Title: Hexitol

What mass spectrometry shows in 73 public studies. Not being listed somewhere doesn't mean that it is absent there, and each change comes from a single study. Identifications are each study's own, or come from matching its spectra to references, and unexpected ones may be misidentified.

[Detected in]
blood serum (Mus musculus); 8 studies
blood plasma (Homo sapiens); 7 studies
liver (Mus musculus); 7 studies
skeletal muscle (Mus musculus); 4 studies
bone marrow-derived macrophages (Mus musculus); 4 studies
blood serum (Homo sapiens); 3 studies
heart (Mus musculus); 3 studies
larva (Danio rerio); 2 studies
cerebrospinal fluid (Homo sapiens); 2 studies
kidney (Mus musculus); 2 studies
whole animal (Aphaenogaster picea); 1 study
cultured cells (Auxenochlorella protothecoides); 1 study
blood serum (Bos indicus); 1 study
uterine fluid (Bos taurus); 1 study
L1 larva (Caenorhabditis elegans); 1 study
duodenum (Canis lupus familiaris); 1 study
ileum (Canis lupus familiaris); 1 study
blood serum (Canis lupus familiaris); 1 study
root (Cynodon transvaalensis with Belonolaimus longicaudatus); 1 study
feces (Felis catus); 1 study
pancreas (Homo sapiens); 1 study
HT-29 cells (Homo sapiens); 1 study
PC-3 cells (Homo sapiens); 1 study
K562 cells (Homo sapiens); 1 study
fibroblasts (Homo sapiens); 1 study
liver (Homo sapiens); 1 study
urine (Homo sapiens); 1 study
HOG cells (Homo sapiens); 1 study
multiple myeloma cells (Homo sapiens); 1 study
glioblastoma cells (Homo sapiens); 1 study
clear cell renal cell carcinoma (Homo sapiens); 1 study
kidney (Homo sapiens); 1 study
glioma stem cells (Homo sapiens); 1 study
juvenile (Metacarcinus magister); 1 study
blood plasma (Mirounga angustirostris); 1 study
lung (Mus musculus); 1 study
gastrocnemius muscle (Mus musculus); 1 study
heart left ventricle (Mus musculus); 1 study
CD8+ T cells (Mus musculus); 1 study
blood serum (Mus musculus with Pseudomonas aeruginosa); 1 study
blood plasma (Mus musculus); 1 study
cecal contents (Mus musculus with Clostridium sporogenes); 1 study
feces (Mus musculus with Clostridium sporogenes); 1 study
urine (Mus musculus); 1 study
soft tissue sarcoma (Mus musculus); 1 study
brain (Mus musculus); 1 study
Fh1fl/fl cells (Mus musculus); 1 study
Fh1-/- cells (Mus musculus); 1 study
mesenchymal stem cells (Mus musculus); 1 study
tumor-associated myeloid cells (Mus musculus); 1 study
eye organoids (Mus musculus); 1 study
microglia (Mus musculus); 1 study
small cell lung cancer cells (Mus musculus); 1 study
T cells (Mus musculus); 1 study
heart (Rattus norvegicus); 1 study
brain (Rattus norvegicus); 1 study
duodenum (Rattus norvegicus); 1 study
ileum (Rattus norvegicus); 1 study
urine (Rattus norvegicus); 1 study
endosperm (Zea mays); 1 study
kernel (Zea mays); 1 study
feces (microbial community with Canis lupus familiaris); 1 study

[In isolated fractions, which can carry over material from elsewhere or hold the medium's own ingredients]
cultured cells, culture medium (Escherichia coli); 1 study
C2C12 myotubes, culture medium (Mus musculus); 1 study
HL-1 cells, culture medium (Mus musculus); 1 study
mesenchymal stem cells, cytosol (Mus musculus); 1 study
mesenchymal stem cells, mitochondria (Mus musculus); 1 study
culture medium (Mus musculus); 1 study

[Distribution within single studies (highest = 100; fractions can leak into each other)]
Canis lupus familiaris: ileum 100, duodenum 23, rectum 4, colon 2

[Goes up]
serum of pet dogs | diabetic vs healthy, both fasted | 2.3-fold (n=9)
bone marrow-derived macrophages from mice, cultured with L929-conditioned medium | LPS priming and ATP stimulation vs untreated | 14-fold (n=4)
brain of 1-year-old rats | HIP human amylin transgenic vs wild type | 7.4-fold (n=10)
brain of male C57BL/6N mice | old (over 20 months) vs young (under 15 months) | 1.8-fold (n=11)
feces of healthy adult domestic shorthair cats | clindamycin with placebo (days 26-28) vs baseline | 3.7-fold (n=8)
heart tissue of 1-year-old rats | human amylin transgenic (HIP) vs wild type | 20-fold (n=8)
L1 larvae of Caenorhabditis elegans | starvation (4 h) vs feeding (4 h), both empty vector RNAi | 14-fold (n=3)
small cell lung cancer cells derived from Rb1/Trp53 floxed (RP) mouse tumours | ASCL1-high neuroendocrine floaters vs ASCL1-low non-neuroendocrine stickers | 3.3-fold (n=10)

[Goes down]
blood plasma of adult humans | nonalcoholic fatty liver disease vs healthy control | 2.1-fold (n=18)
bone marrow-derived macrophages from mice | LPS + IFN-gamma (18 h) vs untreated, in Hif1a knockout cells | 1.5-fold (n=4)
mouse bone marrow-derived macrophages | LPS (24 h) vs untreated, in wild type | 1.7-fold (n=5)
mouse bone marrow-derived macrophages | LPS (24 h) vs untreated, in Nos2 knockout | 1.9-fold (n=5)
human HOG oligodendroglioma cells expressing empty vector | BAY 2402234 vs DMSO, in empty-vector cells | 2-fold (n=8)
human HOG oligodendroglioma cells expressing IDH1 R132H | BAY 2402234 vs DMSO, in IDH1 R132H cells | 1.9-fold (n=8)

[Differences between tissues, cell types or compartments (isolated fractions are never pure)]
intestinal contents of healthy adult dogs | colon vs ileum | 18-fold lower (n=6)
intestinal contents of healthy adult dogs | ileum vs duodenum | 3.5-fold higher (n=6)